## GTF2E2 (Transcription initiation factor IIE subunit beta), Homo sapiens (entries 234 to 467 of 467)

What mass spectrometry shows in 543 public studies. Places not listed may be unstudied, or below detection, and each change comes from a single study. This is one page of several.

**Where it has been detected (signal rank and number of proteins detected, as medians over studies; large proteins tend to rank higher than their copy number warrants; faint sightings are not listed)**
* CHME3 cells | rank 2500 of 3800 (1 study)
* SW480 and SW620 cells | rank 2500 of 3700 (1 study)
* LM3 cells | rank 3000 of 5300 (1 study)
* ML-2 cells | rank 3100 of 5800 (1 study)
* MRC-5 cells (Homo sapiens with Simian adenovirus Y25 with Severe acute respiratory syndrome coronavirus 2) | rank 3200 of 5900 (1 study)
* HEK293T cells | rank 3400 of 6700 (22 studies, middle half 2300 to 3900)
* fibroblasts (Homo sapiens with human cytomegalovirus) | rank 3400 of 6600 (1 study)
* HT-29 cells | rank 3800 of 8300 (4 studies, 2700 to 4500)
* Merkel cell carcinoma xenograft tumor (Homo sapiens with Mus musculus) | rank 4300 of 11000 (1 study)
* breast tumor | rank 2500 of 3700 (2 studies, 1900 to 3200)
* PC-3 cells | rank 3600 of 7500 (5 studies, 2600 to 3800)
* astrocytes (Homo sapiens with Human immunodeficiency virus 1 with Severe acute respiratory syndrome coronavirus 2) | rank 3100 of 5600 (1 study)
* MRC-5 cells | rank 3200 of 5900 (1 study)
* HUVEC-CS cells | rank 3200 of 5900 (1 study)
* LP-1 cells | rank 3800 of 8100 (1 study)
* Calu-3 cells (Homo sapiens with Severe acute respiratory syndrome coronavirus 2) | rank 3600 of 7400 (3 studies, 2400 to 4300)
* PANC-1 cells | rank 3600 of 7200 (4 studies, 2500 to 4700)
* pericytes | rank 3400 of 6500 (1 study)
* CD34+ hematopoietic stem/progenitor cells | rank 3500 of 7000 (1 study)
* OVCAR-8 cells | rank 3400 of 6300 (2 studies, 2900 to 3800)
* HPNE cells | rank 3000 of 4900 (1 study)
* MEG-01 cells | rank 3700 of 7400 (1 study)
* H460 cells | rank 2900 of 4800 (2 studies, 1600 to 4300)
* Huh7 cells | rank 3700 of 7500 (8 studies, middle half 3100 to 4100)
* SW1463 cells | rank 4000 of 8600 (1 study)
* iPSC-derived neural cells | rank 3900 of 8300 (1 study)
* THP-1 cells | rank 3400 of 6100 (5 studies, 2200 to 4000)
* Flp-In 293 cells | rank 3800 of 7700 (1 study)
* QBI-293 cells | rank 3600 of 7000 (1 study)
* colon cancer cells | rank 3400 of 6100 (1 study)
* lentoid bodies | rank 4000 of 8700 (1 study)
* peripheral blood mononuclear cells | rank 3400 of 6300 (2 studies, 3400 to 3500)
* HT-1080 cells | rank 3900 of 8200 (3 studies, 3300 to 4800)
* RPTEC/TERT1 cells | rank 2700 of 4000 (1 study)
* iPSC-derived endothelial cells | rank 3600 of 6700 (1 study)
* SK-BR-3 cells | rank 3300 of 5700 (2 studies, 3100 to 3500)
* GAMG cells | rank 3700 of 7000 (2 studies, 3600 to 3800)
* KM12SM cells | rank 3600 of 6700 (1 study)
* astrocytes | rank 3300 of 5600 (1 study)
* pancreatic cancer cells | rank 3500 of 6300 (3 studies, 2200 to 4000)
* HCT-15 cells | rank 3200 of 5400 (1 study)
* AsPC-1 cells | rank 3600 of 6700 (1 study)
* HCC1937 cells | rank 2800 of 4100 (1 study)
* HEK293 cells | rank 3800 of 7200 (22 studies, middle half 3000 to 4300)
* iPSC-derived cardiomyocytes | rank 3600 of 6500 (3 studies, 3000 to 4000)
* bone marrow plasma cells | rank 3400 of 5900 (1 study)
* KG-1 cells | rank 3500 of 6000 (1 study)
* N/TERT keratinocytes | rank 3100 of 4700 (1 study)
* CD8+ CAR-T cells | rank 3600 of 6400 (1 study)
* pelvis bone marrow | rank 3300 of 5500 (1 study)
* HCCLM3 cells | rank 3400 of 5800 (1 study)
* RPMI-8226 cells | rank 3500 of 6200 (2 studies, 2700 to 4400)
* peripheral blood AML blasts | rank 3400 of 5500 (1 study)
* umbilical vein endothelial cells | rank 3500 of 5900 (2 studies, 3300 to 3600)
* Hep3B2.1-7 cells | rank 3700 of 6600 (1 study)
* THP-1 cells (Homo sapiens with Semliki Forest virus) | rank 3200 of 4900 (1 study)
* HMC3 cells | rank 4100 of 8100 (2 studies, 3500 to 4600)
* RH36 cells | rank 3000 of 4300 (1 study)
* breast | rank 3500 of 5900 (1 study)
* Calu-3 cells | rank 4000 of 7400 (2 studies, 3600 to 4300)
* kidney endothelial cells | rank 4200 of 8500 (1 study)
* AGS cells | rank 3300 of 5300 (3 studies, 3300 to 4000)
* iPSC-derived microglia | rank 3800 of 6700 (2 studies, 2900 to 4600)
* Capan-2 cells | rank 3200 of 4900 (1 study)
* brain endothelial cells | rank 4300 of 8500 (1 study)
* Huh7 xenograft tumor (Homo sapiens with Mus musculus) | rank 3100 of 4400 (1 study)
* pancreatic neuroendocrine neoplasm | rank 3900 of 7000 (1 study)
* HFFF2 cells | rank 3800 of 6700 (1 study)
* tumor pericytes | rank 3500 of 5600 (1 study)
* dermal lymphatic endothelial cells | rank 3200 of 4600 (1 study)
* KM12C cells | rank 3900 of 6800 (1 study)
* JeKo-1 cells | rank 3500 of 5500 (1 study)
* LS174T cells | rank 3700 of 6000 (1 study)
* SW620 cells | rank 3900 of 6800 (3 studies, 2400 to 4500)
* aortic endothelial cells | rank 4400 of 8600 (1 study)
* peripheral blood leukemia cells | rank 3600 of 5600 (3 studies, 3500 to 3800)
* lung endothelial cells | rank 4400 of 8500 (1 study)
* HUVEC | rank 4200 of 7500 (4 studies, 3400 to 4900)
* HMy2.C1R cells | rank 4300 of 7700 (1 study)
* A673 cells | rank 3700 of 5900 (2 studies, 3600 to 3900)
* AC16 cells | rank 3900 of 6500 (2 studies, 3500 to 4300)
* MCF10A cells | rank 4100 of 7300 (4 studies, 2700 to 4500)
* THP-1 macrophages | rank 3900 of 6300 (2 studies, 3700 to 4000)
* blood outgrowth endothelial cells | rank 4500 of 8300 (1 study)
* U-87 MG cells | rank 4300 of 7900 (2 studies, 3200 to 5500)
* endothelial colony forming cells | rank 4500 of 8300 (1 study)
* TT cells | rank 4400 of 8100 (1 study)
* Flp-In T-REx 293 cells | rank 4500 of 8300 (1 study)
* monocyte-derived macrophages | rank 3700 of 5800 (1 study)
* foreskin fibroblasts | rank 4200 of 7200 (1 study)
* D283 Med cells | rank 4800 of 9600 (1 study)
* soleus muscle | rank 3800 of 5800 (1 study)
* A375R cells | rank 3700 of 5600 (1 study)
* microglia | rank 4200 of 7200 (1 study)
* HPAC cells | rank 3900 of 6100 (1 study)
* HEL cells | rank 3700 of 5500 (1 study)
* NCI-H2030 cells | rank 3900 of 6200 (1 study)
* iPSC-derived astrocytes (Homo sapiens with JC polyomavirus) | rank 4300 of 7600 (1 study)
* THP-1 macrophages (Homo sapiens with Vaccinia virus) | rank 4300 of 7200 (1 study)
* metastatic pancreatic ductal adenocarcinoma tumor | rank 4200 of 7000 (1 study)
* LPS141 cells | rank 4100 of 6600 (1 study)
* SW1990 cells | rank 4300 of 7000 (1 study)
* cardiac endothelial cells | rank 4700 of 8400 (1 study)
* HEK293 Flp-In cells | rank 4700 of 8400 (1 study)
* valve interstitial cells | rank 4500 of 7600 (1 study)
* neural stem cells | rank 4700 of 8400 (2 studies, 4600 to 4900)
* germinal vesicle oocytes | rank 4000 of 6000 (1 study)
* BJ-5ta cells | rank 4200 of 6400 (1 study)
* liver endothelial cells | rank 4800 of 8400 (1 study)
* skin fibroblasts | rank 4400 of 7300 (2 studies, 3700 to 5100)
* AML blasts | rank 4000 of 5800 (2 studies, 3400 to 4500)
* DKFZ-BT66 cells | rank 4000 of 5700 (1 study)
* RCC4 cells | rank 4200 of 6300 (1 study)
* HFFF-TERT fibroblasts (Homo sapiens with human cytomegalovirus) | rank 4000 of 5800 (1 study)
* SNU-423 cells | rank 4300 of 6600 (1 study)
* EA.hy926 cells | rank 4800 of 7900 (2 studies, 4300 to 5300)
* H441 cells | rank 4800 of 7700 (2 studies, 4700 to 4900)
* Ewing sarcoma cells | rank 4600 of 7300 (1 study)
* synovial membrane | rank 4600 of 7000 (1 study)
* T-REx-293 cells | rank 5200 of 8900 (1 study)
* colon organoids | rank 4800 of 7500 (1 study)
* iPSC-derived midbrain progenitor cells | rank 4600 of 6700 (1 study)
* lung | rank 5600 of 9800 (2 studies, 5300 to 5900)
* NCI-H660 cells | rank 5500 of 9500 (1 study)
* skin organoid epidermis | rank 4800 of 7100 (1 study)
* LX-2 cells | rank 4900 of 7300 (2 studies, 4600 to 5200)
* head and neck squamous cell carcinoma tumor | rank 5500 of 9200 (1 study)
* induced neurons | rank 5100 of 7600 (3 studies, 2000 to 5200)
* colorectal tumor | rank 5800 of 10000 (1 study)
* medulloblastoma | rank 5000 of 7200 (1 study)
* articular chondrocytes | rank 5000 of 7200 (1 study)
* cholangiocytes | rank 5100 of 7500 (1 study)

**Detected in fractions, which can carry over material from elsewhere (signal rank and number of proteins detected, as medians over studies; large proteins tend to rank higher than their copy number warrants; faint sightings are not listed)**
* naive pluripotent stem cells, chromatin | rank 1300 of 5600 (1 study)
* fibroblasts, nucleus | rank 1500 of 6600 (1 study)
* fibroblasts, nucleus (Homo sapiens with Murine respirovirus) | rank 1500 of 6600 (1 study)
* Huh7 cells, cytoplasm | rank 1700 of 5700 (1 study)

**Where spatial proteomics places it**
* nucleus | U2OS cells, NCI-H1568 cells, NCI-H1975 cells, NCI-H2009 cells, NCI-H727 cells, Flp-In 293 cells, SGBS preadipocytes

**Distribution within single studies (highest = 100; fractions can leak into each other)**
* CAL-51 cells 100, SUM149PT cells 81, MCF7 cells 70, HCC38 cells 67, down to BT-20 cells 51
* ME-1 cells 100, MM1 cells 77, OCI-AML5 cells 69, SD-1 cells 66, down to HL-60 cells 21
* KYSE-270 cells 100, SU.86.86 cells 90, COR-L24 cells 81, TT cells 26
* SK-N-AS cells 100, Jurkat cells 80, CAL-33 cells 57, HEK293T cells 44
* HepG2 cells 100, Huh7 cells 96, PLC/PRF/5 cells 82, Hep3B cells 80, down to SNU-387 cells 41
* PANC-1 cells 100, MIA PaCa-2 cells 80, AsPC-1 cells 56, HPAC cells 41, down to Panc 10.05 cells 12
* HepG2 cells 100, Huh7 cells 97, PLC/PRF/5 cells 82, Hep3B cells 80, down to SNU-387 cells 41
* fractions of HEK293T cells: whole 100, microsomes 92, REEP5-positive ER membrane vesicles 33

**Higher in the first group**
* 22Rv1 prostate cancer cells vs benign RWPE-1 cells, both in MEM, in human 22Rv1 prostate cancer cells vs human RWPE-1 benign prostate epithelial cells: 1.7x (n=3)
* NS1 G184R vs NS1 G184 virus (dsRNA-binding mutant, F103/M106 background), in human A549 cells: 1.7x (n=6)
* PRDX6 knockdown vs control siRNA, in human A549 lung carcinoma cells: 1.8x (n=3)
* adrenocortical tumour vs normal adrenal tissue, in adrenal gland tissue from children: 1.5x (n=32)
* EBV infection (2 days) vs uninfected, in primary B cells isolated from human peripheral blood and cultured: 1.3x (n=3)
* EBV infection (4 days) vs uninfected, in primary B cells isolated from human peripheral blood and cultured: 1.4x (n=3)
* EBV infection (7 days) vs uninfected, in primary B cells isolated from human peripheral blood and cultured: 1.4x (n=3)
* FBL knockdown vs scrambled control, 48 h, in cultured human cells: 1.3x (n=3)
* heat shock vs control, in crude chromatin fraction of human HEK293 cells: 2.5x (n=3)
* PNPLA3-I148M vs wild-type PNPLA3, in human Hep3B hepatoma cells with endogenous PNPLA3 (HiBiT-tagged): 1.4x (n=8)
* iPSC 201B7 vs parental dermal fibroblasts, in human induced pluripotent stem cells 201B7 vs human dermal fibroblasts HDF1388 in culture: 4.1x (n=3)
* hypoxia (1% O2, 48 h) then 5-day normoxic recovery vs normoxia at day 25, in iPSC-derived kidney organoids at day 25 of differentiation: 1.7x (n=4)
* LNCaP prostate cancer cells vs benign RWPE-1 cells, both in MEM, in human LNCaP prostate cancer cells vs human RWPE-1 benign prostate epithelial cells: 2.7x (n=3)
* large cell neuroendocrine carcinoma vs adenocarcinoma, in early-stage non-small cell lung cancer tumours: 1.3x (n=10)
* STARD7 shRNA knockdown vs control shRNA, in human MCF7 breast cancer cells: 1.6x (n=3)
* 5 uM brequinar (7 days) vs DMSO, in human PaTu-8902 pancreatic cancer cells: 1.4x (n=3)

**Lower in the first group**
* 6 Gy irradiation (48 h) vs untreated, in PBRM1 knockout cells, in human 1BR3-hTERT immortalized fibroblasts: 1.4x (n=2)
* cortical organoids (IDMA medium) vs undifferentiated iPSCs, in 10-week cortical organoids differentiated from human induced pluripotent stem cells vs human induced pluripotent stem cells (UCLiOO017-A-1 line): 4.2x (n=3)
* 14 days of differentiation (PBS) vs undifferentiated, in human neural stem cells differentiated in culture for 14 days vs human neural stem cells in culture: 1.6x (n=3)
* cPDS vs untreated, in human HEK293T cells: 1.5x (n=5)
* narciclasine (24 h) vs DMSO, in human HMC3 microglial cells: 2x (n=3)
* Torin2 (24 h) vs DMSO, in human HMC3 microglial cells: 2.9x (n=3)
* miR-940 overexpression vs control pre-miR transfection, in human HT-1080 fibrosarcoma cells: 2.4x (n=4)
* ionizing radiation-induced senescence vs proliferating cells, in human hTERT RPE-1 retinal pigment epithelial cells: 2.1x (n=4)
* Ngn2-induced neurons (18 days) vs hiPSCs, in human hiPSC-derived Ngn2-induced neurons vs human hiPSCs: 3.6x (n=2)
* ATG12 knockout vs wild type, in day-12 induced neurons derived from human H9 embryonic stem cells: 1.4x (n=3)
* day 7 of neuronal induction vs undifferentiated iPSCs, in human iPSC-derived cells carrying doxycycline-inducible NGN2, cultured feeder-free: 2.6x (n=3)
* day 14 of neuronal induction vs undifferentiated iPSCs, in human iPSC-derived cells carrying doxycycline-inducible NGN2, cultured feeder-free: 3.2x (n=3)
* day 60 vs day 5 of maturation, wild type, in human iPSC-derived cardiomyocytes: 2.6x (n=3)
* day 7 of neuronal differentiation vs undifferentiated iPSCs, in human KOLF2.1J iPSCs differentiated into neurons in culture: 4.1x (n=5)
* day 10 of neuronal differentiation vs undifferentiated iPSCs, in human KOLF2.1J iPSCs differentiated into neurons in culture: 4.4x (n=5)
* day 14 of neuronal differentiation vs undifferentiated iPSCs, in human KOLF2.1J iPSCs differentiated into neurons in culture: 5.3x (n=5)
* day 21 of neuronal differentiation vs undifferentiated iPSCs, in human KOLF2.1J iPSCs differentiated into neurons in culture: 5.2x (n=5)
* day 28 of neuronal differentiation vs undifferentiated iPSCs, in human KOLF2.1J iPSCs differentiated into neurons in culture: 5.9x (n=5)
* day 5 vs day 0 of doxycycline-induced NGN3 differentiation, in human NGN3-inducible iPSC-derived neurons (NGN3m line) differentiated in culture: quantified only in Day 0 (n=3)
* day 5 vs day 3 of doxycycline-induced NGN3 differentiation, in human NGN3-inducible iPSC-derived neurons (NGN3m line) differentiated in culture: quantified only in Day 3 (n=3)
* day 13 of differentiation vs day 0 iPSCs, in human Ff-I01 iPSCs differentiated into hepatocyte-like cells in 2D culture: 1.7x (n=3)
* day 17 of differentiation vs day 0 iPSCs, in human Ff-I01 iPSCs differentiated into hepatocyte-like cells in 2D culture: 3.2x (n=2)
* day 21 of differentiation vs day 0 iPSCs, in human Ff-I01 iPSCs differentiated into hepatocyte-like cells in 2D culture: 1.9x (n=3)
* PMA vs untreated, in SNORD98-inactivated cells, in human K562 cells with SNORD98 gene inactivated: 1.6x (n=4)
* heat shock (0 h recovery) vs mock shock, in NP-40-soluble proteins of human K562 cells: 1.4x (n=3)
* heat shock (2 h recovery) vs mock shock, in NP-40-soluble proteins of human K562 cells: 1.3x (n=3)
* imatinib-resistant ImR vs parental K562, both drug-free, in human K562 chronic myeloid leukemia cells and their imatinib-resistant derivative ImR: 1.3x (n=4)
* differentiation day 2 (48 h) vs proliferating myoblasts (day -1), in immortalized human KM155C25 skeletal muscle satellite cells: 1.3x (n=3)
* differentiation day 3 (72 h) vs proliferating myoblasts (day -1), in immortalized human KM155C25 skeletal muscle satellite cells: 1.6x (n=3)
* differentiation day 4 (96 h) vs proliferating myoblasts (day -1), in immortalized human KM155C25 skeletal muscle satellite cells: 1.7x (n=3)
* palbociclib (7 days) vs DMSO, in serum-containing medium, in human MDA-MB-231 breast cancer cells: 1.6x (n=2)
* palbociclib (7 days) vs DMSO, serum-free medium for the last 24 h, in human MDA-MB-231 breast cancer cells: 1.5x (n=3)
* day 10 vs day 1 of differentiation, without IGF1, in primary human myotubes differentiated in culture from skeletal muscle myoblasts in serum-free medium: 2.5x (n=4)
* day 10 vs day 1 of differentiation, with IGF1, in primary human myotubes differentiated in culture from skeletal muscle myoblasts in serum-free medium: 2.9x (n=4)
* day 59 duct-like organoids vs day 13 pancreatic progenitors, in pancreatic cells differentiated in vitro from human embryonic stem cell line HUES8: 1.4x (n=3)
* ZNF217 knockout vs wild type, in human RC-K8 lymphoma cell clones: 1.6x (n=4)
* day 3 vs day 0 of neuronal induction, 2D culture, in human ReNcell neural stem cells differentiated into neurons: 1.7x (n=2)
* day 8 vs day 0 of neuronal induction, 2D culture, in human ReNcell neural stem cells differentiated into neurons: 2x (n=2)
* day 18 vs day 0 of neuronal induction, 2D culture, in human ReNcell neural stem cells differentiated into neurons: 2.1x (n=2)
* day 3 vs day 0 of neuronal induction, 3D culture, in human ReNcell neural stem cells differentiated into neurons: 1.8x (n=2); this study has 2 more such comparisons
* 10 µM TBBPA vs DMSO (8 days), in in vitro differentiated human SGBS adipocytes: 1.9x (n=4)
* MZ1-resistant vs parental, in human SUM159 breast cancer cells: 2.1x (n=4)
* aging vs control, in human WI-38 fibroblast cells: 2.3x

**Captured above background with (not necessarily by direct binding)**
* BirA*-TLK2 pull-down vs BirA* alone, in streptavidin pull-downs of biotinylated proteins from human AD-293 cells transiently expressing BirA* fusions, grown with biotin: 2.2x (n=9)
* BirA*-GR pull-down vs BirA* alone, both with dexamethasone, in BioID streptavidin pull-downs of BirA*-GR from human Flp-In T-REx 293 cells vs streptavidin pull-downs of BirA* control from human Flp-In T-REx 293 cells: 3.5x (n=2)
* BirA-ADAR1 p110 vs BirA-GFP, both poly(I:C) treated, in BioID proximity-labeling pull-downs from human Flp-In T-REx 293 cells: quantified only in p110 poly(I:C) (n=3)
* SRBD1-HA pull-down vs parental cells without HA tag, in anti-HA pull-downs from formaldehyde-crosslinked human HAP1 cells: 2x (n=4)
* base-edited endogenous p53-BirA* fusion vs uncut T2A-BirA* cells (no guide RNA), in streptavidin pull-downs from human HCT116 cells: 2.5x (n=3)
* full-length RNPS1-TurboID vs NLS-TurboID control, in streptavidin pull-downs of biotinylated proteins from human HEK293 Flp-In T-REx cells expressing FLAG-TurboID constructs: quantified only in RNPS1 full-length (n=4)
* full-length RNPS1-UltraID vs NLS-UltraID control, in streptavidin pull-downs of biotinylated proteins from human HEK293 Flp-In T-REx cells expressing Myc-UltraID constructs: quantified only in RNPS1 full-length (n=4)
* BirA-RAD18 vs BirA control, both UV-exposed with biotin, in streptavidin pull-downs from human HEK-293 cells expressing AP-ubiquitin and BirA constructs: 2x (n=3)
* AMP-Rlig1 pull-down vs bead control, unstressed cells, in pull-downs with recombinant AMP-Rlig1 from lysates of human HEK293 Rlig1-knockout cells vs pull-downs with beads alone from lysates of human HEK293 Rlig1-knockout cells: 7.7x (n=3)
* K57A-Rlig1 pull-down vs bead control, unstressed cells, in pull-downs with recombinant K57A-Rlig1 from lysates of human HEK293 Rlig1-knockout cells vs pull-downs with beads alone from lysates of human HEK293 Rlig1-knockout cells: 4.3x (n=3)
* IRF9-TurboID vs TurboID-GFP, both with IFN-α2 for 120 min, in streptavidin pull-downs of biotinylated proteins from human MRC-5/hTERT lung fibroblasts expressing TurboID fusions: quantified only in IRF9 120 min (n=3)
* TurboID-PML wild type vs TurboID alone, in streptavidin pull-downs from human U2OS cell lines stably expressing TurboID constructs: quantified only in PML WT (n=3)
* HA-RPB3 pull-down vs untagged control pull-down, in anti-HA pull-downs of the chromatin fraction from human U2OS SPT6-AID cells: 2.6x (n=3)
* TurboID-TAp53β pull-down vs TurboID alone, in streptavidin pull-downs from human U2OS Flp-In T-REx cells expressing TurboID fusions, induced with tetracycline for 24 h: quantified only in TAp53β (n=3)
* TurboID-Δ133p53α pull-down vs TurboID alone, in streptavidin pull-downs from human U2OS Flp-In T-REx cells expressing TurboID fusions, induced with tetracycline for 24 h: quantified only in Δ133p53α (n=3)
* TurboID-Δ133p53β pull-down vs TurboID alone, in streptavidin pull-downs from human U2OS Flp-In T-REx cells expressing TurboID fusions, induced with tetracycline for 24 h: quantified only in Δ133p53β (n=3)
* TurboID-Δ40p53α pull-down vs TurboID alone, in streptavidin pull-downs from human U2OS Flp-In T-REx cells expressing TurboID fusions, induced with tetracycline for 24 h: quantified only in Δ40p53α (n=3)

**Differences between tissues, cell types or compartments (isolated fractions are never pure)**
* foreskin fibroblasts vs H9 embryonic stem cells, in Homo sapiens: 1.7x lower (n=3)
* foreskin fibroblasts vs HS980 embryonic stem cells, in Homo sapiens: 1.5x lower (n=3)
* nuclear fraction vs cytoplasmic fraction, in Homo sapiens HEK293F cells: 2x higher (n=4)

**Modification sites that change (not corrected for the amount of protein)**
* K24 acetylation (P29084): MS-275 (3 µM, 24 h) vs untreated, in human HAP1 cells: 2.1x higher (n=3)
* S18 phosphorylation (P29084): 10% serum (10 min) vs untreated, in human cardiac myocytes (HCM) in culture: 8x higher (n=4)
* S18 phosphorylation (P29084): 10% serum (10 min) vs untreated, in human DLD-1 cells: 2.8x higher (n=4)
* S18 phosphorylation (P29084): 10% serum (10 min) vs untreated, in human ML-1 cells: 2.4x higher (n=4)
* S28 phosphorylation (P29084): okadaic acid vs untreated, in human retinal pigment epithelial cells: 2.8x higher (n=3)
* S61 phosphorylation (P29084): cisplatin for 24 h vs untreated, V5 control cells, in human OVCAR5 ovarian cancer cells: quantified only in V5 untreated (n=4)
* T19 phosphorylation (P29084): 30 min anti-IgM stimulation vs unstimulated, both with DMSO solvent, in human BL-2 Burkitt lymphoma cells: 2x lower (n=2)
* T19 phosphorylation (P29084): 1 day vs 0 min of differentiation, in human pluripotent stem cells differentiating into cerebral organoids: 1.7x lower (n=4)
* T19 phosphorylation (P29084): 4 days vs 0 min of differentiation, in human pluripotent stem cells differentiating into cerebral organoids: 1.8x lower (n=4)
* T19 phosphorylation (P29084): 8 days vs 0 min of differentiation, in human pluripotent stem cells differentiating into cerebral organoids: 1.9x lower (n=4)